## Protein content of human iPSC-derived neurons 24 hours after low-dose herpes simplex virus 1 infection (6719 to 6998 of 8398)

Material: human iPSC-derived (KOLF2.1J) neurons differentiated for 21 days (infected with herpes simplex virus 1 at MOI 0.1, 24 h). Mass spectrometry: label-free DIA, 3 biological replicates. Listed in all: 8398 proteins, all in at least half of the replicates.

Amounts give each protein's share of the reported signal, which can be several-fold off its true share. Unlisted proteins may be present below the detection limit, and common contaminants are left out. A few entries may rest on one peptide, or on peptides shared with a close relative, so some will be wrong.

rank	gene name	name	amount (ppm)
6719	SLITRK4	SLIT and NTRK-like protein 4	4.4
6720	FHOD3	FH1/FH2 domain-containing protein 3	4.4
6721	MAOB	Amine oxidase [flavin-containing] B	4.4
6722	CHCHD1	Small ribosomal subunit protein mS37	4.4
6723	DENND4A	C-myc promoter-binding protein	4.4
6724	CDK14	Cyclin-dependent kinase 14	4.4
6725	NAPEPLD	N-acyl-phosphatidylethanolamine-hydrolyzing phospholipase D	4.4
6726	ADNP2	Activity-dependent neuroprotector homeobox protein 2	4.4
6727	NMNAT2	Nicotinamide/nicotinic acid mononucleotide adenylyltransferase 2	4.4
6728	LZTFL1	Leucine zipper transcription factor-like protein 1	4.4
6729	DROSHA	Ribonuclease 3	4.4
6730	ZNF672	Zinc finger protein 672	4.4
6731	CHRNB3	Neuronal acetylcholine receptor subunit beta-3	4.4
6732	NAA80	N-alpha-acetyltransferase 80	4.4
6733	DNAJB14	DnaJ homolog subfamily B member 14	4.4
6734	NCAPG2	Condensin-2 complex subunit G2	4.4
6735	ITGB1BP1	Integrin beta-1-binding protein 1	4.4
6736	XYLT2	Xylosyltransferase 2	4.4
6737	MCUR1	Mitochondrial calcium uniporter regulator 1	4.3
6738	IFT56	Intraflagellar transport protein 56	4.3
6739	AMACR	Alpha-methylacyl-CoA racemase	4.3
6740	SMPD2	Sphingomyelin phosphodiesterase 2	4.3
6741	NHERF1	Na(+)/H(+) exchange regulatory cofactor NHE-RF1	4.3
6742	DTNB	Dystrobrevin beta	4.3
6743	DCHS1	Protocadherin-16	4.3
6744	BTBD9	BTB/POZ domain-containing protein 9	4.3
6745	STEEP1	STING ER exit protein	4.3
6746	CFAP36	Cilia- and flagella-associated protein 36	4.3
6747	CACNG8	Voltage-dependent calcium channel gamma-8 subunit	4.3
6748	BRPF3	Bromodomain and PHD finger-containing protein 3	4.3
6749	NLGN1	Neuroligin-1	4.3
6750	THSD7B	Thrombospondin type-1 domain-containing protein 7B	4.3
6751	CIZ1	Cip1-interacting zinc finger protein	4.3
6752	POU6F2	POU domain, class 6, transcription factor 2	4.3
6753	ZNF141/ZNF256/ZNF773/…	Zinc finger protein 141	4.3
6754	PCSK5	Proprotein convertase subtilisin/kexin type 5	4.3
6755	RECQL5	ATP-dependent DNA helicase Q5	4.3
6756	WASHC2C	WASH complex subunit 2C	4.3
6757	EGFR	Epidermal growth factor receptor	4.3
6758	RGS19	Regulator of G-protein signaling 19	4.3
6759	RSBN1L	Lysine-specific demethylase RSBN1L	4.3
6760	GCFC2	Intron Large complex component GCFC2	4.3
6761	GXYLT1	Glucoside xylosyltransferase 1	4.3
6762	ABCA5	Cholesterol transporter ABCA5	4.3
6763	SEMA6B	Semaphorin-6B	4.3
6764	CHAF1B	Chromatin assembly factor 1 subunit B	4.3
6765	PCDHGC4	Protocadherin gamma-C4	4.3
6766	RGP1	RAB6A-GEF complex partner protein 2	4.3
6767	IFT172	Intraflagellar transport protein 172 homolog	4.3
6768	DGKZ	Diacylglycerol kinase zeta	4.3
6769	ZNF148	Zinc finger protein 148	4.2
6770	FBXW8	F-box/WD repeat-containing protein 8	4.2
6771	C1orf43	Protein C1orf43	4.2
6772	DLGAP3	Disks large-associated protein 3	4.2
6773	USP28	Ubiquitin carboxyl-terminal hydrolase 28	4.2
6774	VWA5B2	von Willebrand factor A domain-containing protein 5B2	4.2
6775	COQ7	NADPH-dependent 3-demethoxyubiquinone 3-hydroxylase, mitochondrial	4.2
6776	ZNF362	Zinc finger protein 362	4.2
6777	PLPP1	Phospholipid phosphatase 1	4.2
6778	CCDC184	Coiled-coil domain-containing protein 184	4.2
6779	ANKRD52	Serine/threonine-protein phosphatase 6 regulatory ankyrin repeat subunit C	4.2
6780	SLC25A21	Mitochondrial 2-oxodicarboxylate carrier	4.2
6781	PCNX3	Pecanex-like protein 3	4.2
6782	RUNX1T1/CBFA2T2	Protein CBFA2T1	4.2
6783	SORCS1	VPS10 domain-containing receptor SorCS1	4.2
6784	STAT6	Signal transducer and activator of transcription 6	4.2
6785	CBX4	E3 SUMO-protein ligase CBX4	4.2
6786	DAB1	Disabled homolog 1	4.2
6787	ARHGEF6	Rho guanine nucleotide exchange factor 6	4.2
6788	PRMT9	Protein arginine N-methyltransferase 9	4.2
6789	AREL1	Apoptosis-resistant E3 ubiquitin protein ligase 1	4.2
6790	SYPL1	Synaptophysin-like protein 1	4.2
6791	RASSF5	Ras association domain-containing protein 5	4.2
6792	RAB43	Ras-related protein Rab-43	4.2
6793	KIF4A	Chromosome-associated kinesin KIF4A	4.2
6794	ZNF423	Zinc finger protein 423	4.2
6795	DPPA4	Developmental pluripotency-associated protein 4	4.2
6796	LGALS1	Galectin-1	4.2
6797	METTL18	Histidine protein methyltransferase 1 homolog	4.2
6798	PCDHA4	Protocadherin alpha-4	4.2
6799	SEMA6A	Semaphorin-6A	4.2
6800	BRINP1	BMP/retinoic acid-inducible neural-specific protein 1	4.2
6801	ROMO1	Reactive oxygen species modulator 1	4.2
6802	ARRDC1	Arrestin domain-containing protein 1	4.2
6803	STOM	Stomatin	4.2
6804	NFX1	Transcriptional repressor NF-X1	4.2
6805	SNX25	Sorting nexin-25	4.2
6806	UVRAG	UV radiation resistance-associated gene protein	4.2
6807	KLHL5/KLHL1/KLHL4	Kelch-like protein 5	4.2
6808	F11R	Junctional adhesion molecule A	4.1
6809	LIMCH1	LIM and calponin homology domains-containing protein 1	4.1
6810	BRD9	Bromodomain-containing protein 9	4.1
6811	NEIL2	Endonuclease 8-like 2	4.1
6812	TP53BP2	Apoptosis-stimulating of p53 protein 2	4.1
6813	TEAD1/TEAD2/TEAD4/…	Transcriptional enhancer factor TEF-1	4.1
6814	PCGF2	Polycomb group RING finger protein 2	4.1
6815	KMT5C	Histone-lysine N-methyltransferase KMT5C	4.1
6816	EYA3	Protein phosphatase EYA3	4.1
6817	TM2D1	TM2 domain-containing protein 1	4.1
6818	MRPL42	Large ribosomal subunit protein mL42	4.1
6819	DDX25	ATP-dependent RNA helicase DDX25	4.1
6820	NUS1	Dehydrodolichyl diphosphate synthase complex subunit NUS1	4.1
6821	CSDC2	Cold shock domain-containing protein C2	4.1
6822	PRKD1	Serine/threonine-protein kinase D1	4.1
6823	PALM3	Paralemmin-3	4.1
6824	BIN3	Bridging integrator 3	4.1
6825	CD2AP	CD2-associated protein	4.1
6826	TTC4	Tetratricopeptide repeat protein 4	4.1
6827	N4BP3	NEDD4-binding protein 3	4.1
6828	RTN2	Reticulon-2	4.1
6829	HAUS3	HAUS augmin-like complex subunit 3	4.1
6830	NR2C2	Nuclear receptor subfamily 2 group C member 2	4.1
6831	RNF130	E3 ubiquitin-protein ligase RNF130	4.1
6832	ZNF667	Zinc finger protein 667	4.1
6833	USP16	Ubiquitin carboxyl-terminal hydrolase 16	4.1
6834	TNKS	Poly [ADP-ribose] polymerase tankyrase-1	4.1
6835	PXDN	Peroxidasin homolog	4.1
6836	TSEN2	tRNA-splicing endonuclease subunit Sen2	4.1
6837	PTCD2	Pentatricopeptide repeat-containing protein 2, mitochondrial	4.1
6838	MMGT1	ER membrane protein complex subunit 5	4.1
6839	DYNC2I1	Cytoplasmic dynein 2 intermediate chain 1	4.1
6840	MGAT4B	Alpha-1,3-mannosyl-glycoprotein 4-beta-N-acetylglucosaminyltransferase B	4.1
6841	CHD5	Chromodomain-helicase-DNA-binding protein 5	4.1
6842	SPC24	Kinetochore protein Spc24	4.1
6843	NWD2	NACHT and WD repeat domain-containing protein 2	4.1
6844	KNDC1	Kinase non-catalytic C-lobe domain-containing protein 1	4
6845	PM20D2	Xaa-Arg dipeptidase	4
6846	BEND4	BEN domain-containing protein 4	4
6847	BRD7	Bromodomain-containing protein 7	4
6848	C2orf49	Ashwin	4
6849	ABHD14A	Protein ABHD14A	4
6850	ABCG4	ATP-binding cassette sub-family G member 4	4
6851	ASIC4	Acid-sensing ion channel 4	4
6852	CKS2	Cyclin-dependent kinases regulatory subunit 2	4
6853	BIVM	Basic immunoglobulin-like variable motif-containing protein	4
6854	TMEM260	Protein O-mannosyl-transferase TMEM260	4
6855	LANCL3	LanC-like protein 3	4
6856	CASD1	N-acetylneuraminate (7)9-O-acetyltransferase	4
6857	GPAM	Glycerol-3-phosphate acyltransferase 1, mitochondrial	4
6858	NSMCE2	E3 SUMO-protein ligase NSE2	4
6859	PDLIM1	PDZ and LIM domain protein 1	4
6860	HPS3	BLOC-2 complex member HPS3	4
6861	CARMIL1	F-actin-uncapping protein LRRC16A	4
6862	DSTYK	Dual serine/threonine and tyrosine protein kinase	4
6863	PKP4	Plakophilin-4	4
6864	BRF2	Transcription factor IIIB 50 kDa subunit	4
6865	NCAPD3	Condensin-2 complex subunit D3	4
6866	ANKRD27	Ankyrin repeat domain-containing protein 27	4
6867	TAF1A	TATA box-binding protein-associated factor RNA polymerase I subunit A	4
6868	ODF2	Outer dense fiber protein 2	4
6869	USP54	Ubiquitin carboxyl-terminal hydrolase 54	4
6870	SNAPIN	SNARE-associated protein Snapin	4
6871	SPATA2L	Spermatogenesis-associated protein 2-like protein	4
6872	MTHFS	5-formyltetrahydrofolate cyclo-ligase	4
6873	N4BP2	NEDD4-binding protein 2	4
6874	MARCHF6	E3 ubiquitin-protein ligase MARCHF6	4
6875	EPC2	Enhancer of polycomb homolog 2	4
6876	KLHDC10	Kelch domain-containing protein 10	4
6877	MFSD5	Molybdate-anion transporter	4
6878	TSC22D4	TSC22 domain family protein 4	4
6879	DUSP22	Dual specificity protein phosphatase 22	4
6880	DENND6B	Protein DENND6B	4
6881	PAXX	Protein PAXX	4
6882	KAT6A	Histone acetyltransferase KAT6A	4
6883	IFT81	Intraflagellar transport protein 81 homolog	3.9
6884	LRRC4C	Leucine-rich repeat-containing protein 4C	3.9
6885	ADCY1	Adenylate cyclase type 1	3.9
6886	ZNF189	Zinc finger protein 189	3.9
6887	FBLN1	Fibulin-1	3.9
6888	KMT2B	Histone-lysine N-methyltransferase 2B	3.9
6889	BLTP2	Bridge-like lipid transfer protein family member 2	3.9
6890	ZIC4/ZIC3/ZIC5/…	Zinc finger protein ZIC 4	3.9
6891	CIT	Citron Rho-interacting kinase	3.9
6892	GPRC5B	G-protein coupled receptor family C group 5 member B	3.9
6893	MYO1E	Unconventional myosin-Ie	3.9
6894	TGM2	Protein-glutamine gamma-glutamyltransferase 2	3.9
6895	CHST12	Carbohydrate sulfotransferase 12	3.9
6896	ZNF14	Zinc finger protein 14	3.9
6897	GPN3	GPN-loop GTPase 3	3.9
6898	TAF5L	TAF5-like RNA polymerase II p300/CBP-associated factor-associated factor 65 kDa subunit 5L	3.9
6899	PAFAH2	Platelet-activating factor acetylhydrolase 2, cytoplasmic	3.9
6900	IKBKB	Inhibitor of nuclear factor kappa-B kinase subunit beta	3.9
6901	ABCA2	ATP-binding cassette sub-family A member 2	3.9
6902	TH	Tyrosine 3-monooxygenase	3.9
6903	CANT1	Soluble calcium-activated nucleotidase 1	3.9
6904	CCDC106	Coiled-coil domain-containing protein 106	3.9
6905	SETD7	Histone-lysine N-methyltransferase SETD7	3.9
6906	KIF15	Kinesin-like protein KIF15	3.9
6907	MSL3/MSL3B	MSL complex subunit 3	3.9
6908	MRPL50	Large ribosomal subunit protein mL50	3.9
6909	FASTKD3	FAST kinase domain-containing protein 3, mitochondrial	3.9
6910	ST3GAL6	Type 2 lactosamine alpha-2,3-sialyltransferase	3.9
6911	TTF2	Transcription termination factor 2	3.9
6912	HTRA1	Serine protease HTRA1	3.9
6913	MYO9B	Unconventional myosin-IXb	3.9
6914	GMPR	GMP reductase 1	3.9
6915	ORMDL2	ORM1-like protein 2	3.9
6916	GTDC1	tRNA-queuosine alpha-mannosyltransferase	3.9
6917	TTC3	E3 ubiquitin-protein ligase TTC3	3.9
6918	ZBTB46	Zinc finger and BTB domain-containing protein 46	3.9
6919	LENG8	Leukocyte receptor cluster member 8	3.9
6920	ZBED5	Zinc finger BED domain-containing protein 5	3.9
6921	WRN	Bifunctional 3'-5' exonuclease/ATP-dependent helicase WRN	3.9
6922	DDX59	Probable ATP-dependent RNA helicase DDX59	3.9
6923	POLA2	DNA polymerase alpha subunit B	3.9
6924	SLC29A3	Equilibrative nucleoside transporter 3	3.9
6925	R3HDM2	R3H domain-containing protein 2	3.8
6926	ENC1	Ectoderm-neural cortex protein 1	3.8
6927	RUSC1	AP-4 complex accessory subunit RUSC1	3.8
6928	FAM98C	Protein FAM98C	3.8
6929	ZFYVE27	Protrudin	3.8
6930	MFAP3	Microfibril-associated glycoprotein 3	3.8
6931	SLC25A30	Kidney mitochondrial carrier protein 1	3.8
6932	CDKN1C	Cyclin-dependent kinase inhibitor 1C	3.8
6933	GALM	Galactose mutarotase	3.8
6934	FTSJ1	tRNA (cytidine(32)/guanosine(34)-2'-O)-methyltransferase	3.8
6935	PASK	PAS domain-containing serine/threonine-protein kinase	3.8
6936	CCNT1/CCNT2	Cyclin-T1	3.8
6937	LIN7B	Protein lin-7 homolog B	3.8
6938	HPCA	Neuron-specific calcium-binding protein hippocalcin	3.8
6939	SLC35F6	Solute carrier family 35 member F6	3.8
6940	RPL37	Large ribosomal subunit protein eL37	3.8
6941	INO80	Chromatin-remodeling ATPase INO80	3.8
6942	RBMX2	RNA-binding motif protein, X-linked 2	3.8
6943	SDC1	Syndecan-1	3.8
6944	GDF6	Growth/differentiation factor 6	3.8
6945	MED4	Mediator of RNA polymerase II transcription subunit 4	3.8
6946	RMI2	RecQ-mediated genome instability protein 2	3.8
6947	BTRC	F-box/WD repeat-containing protein 1A	3.8
6948	FAM135A	Protein FAM135A	3.8
6949	SC5D	Lathosterol oxidase	3.8
6950	ANKRD40	Ankyrin repeat domain-containing protein 40	3.8
6951	BAP1	Ubiquitin carboxyl-terminal hydrolase BAP1	3.8
6952	ZNF644	Zinc finger protein 644	3.7
6953	MIDEAS	Mitotic deacetylase-associated SANT domain protein	3.7
6954	NUAK1	NUAK family SNF1-like kinase 1	3.7
6955	RNF139	E3 ubiquitin-protein ligase RNF139	3.7
6956	GCC1	GRIP and coiled-coil domain-containing protein 1	3.7
6957	LIAT1	Protein LIAT1	3.7
6958	ZNF280C	Zinc finger protein 280C	3.7
6959	A4GALT	Lactosylceramide 4-alpha-galactosyltransferase	3.7
6960	CERK	Ceramide kinase	3.7
6961	PLXNC1	Plexin-C1	3.7
6962	COX11	Cytochrome c oxidase assembly protein COX11, mitochondrial	3.7
6963	HLA-DRB1	HLA class II histocompatibility antigen, DRB1 beta chain	3.7
6964	TLL2/BMP1	Tolloid-like protein 2	3.7
6965	MYO10	Unconventional myosin-X	3.7
6966	LY6H	Lymphocyte antigen 6H	3.7
6967	CC2D1B	Coiled-coil and C2 domain-containing protein 1B	3.7
6968	ATRNL1	Attractin-like protein 1	3.7
6969	FAM107B	Protein FAM107B	3.7
6970	MYO16	Unconventional myosin-XVI	3.7
6971	FAM200B	Protein FAM200B	3.7
6972	TRIM68	E3 ubiquitin-protein ligase TRIM68	3.7
6973	METTL2A/METTL2B	tRNA N(3)-cytidine methyltransferase METTL2A	3.7
6974	SUDS3	Sin3 histone deacetylase corepressor complex component SDS3	3.7
6975	BCL7C	B-cell CLL/lymphoma 7 protein family member C	3.7
6976	MKLN1	Muskelin	3.7
6977	SECISBP2L	Selenocysteine insertion sequence-binding protein 2-like	3.7
6978	ADI1	Acireductone dioxygenase	3.7
6979	WDR25	WD repeat-containing protein 25	3.6
6980	TRPM3	Transient receptor potential cation channel subfamily M member 3	3.6
6981	WDR17	WD repeat-containing protein 17	3.6
6982	TAX1BP1	Tax1-binding protein 1	3.6
6983	BID	BH3-interacting domain death agonist	3.6
6984	LRRN1	Leucine-rich repeat neuronal protein 1	3.6
6985	LCORL	Ligand-dependent nuclear receptor corepressor-like protein	3.6
6986	CAAP1	Caspase activity and apoptosis inhibitor 1	3.6
6987	ADAM17	Disintegrin and metalloproteinase domain-containing protein 17	3.6
6988	MAP3K3	Mitogen-activated protein kinase kinase kinase 3	3.6
6989	PPP1R11	E3 ubiquitin-protein ligase PPP1R11	3.6
6990	CPNE2	Copine-2	3.6
6991	CEP43	Centrosomal protein 43	3.6
6992	LARGE1	Xylosyl- and glucuronyltransferase LARGE1	3.6
6993	KLHDC9	Kelch domain-containing protein 9	3.6
6994	CELSR2	Cadherin EGF LAG seven-pass G-type receptor 2	3.6
6995	FSTL1	Follistatin-related protein 1	3.6
6996	CENPC	Centromere protein C	3.6
6997	CYB561D2	Transmembrane reductase CYB561D2	3.6
6998	TRUB2	Pseudouridylate synthase TRUB2, mitochondrial	3.6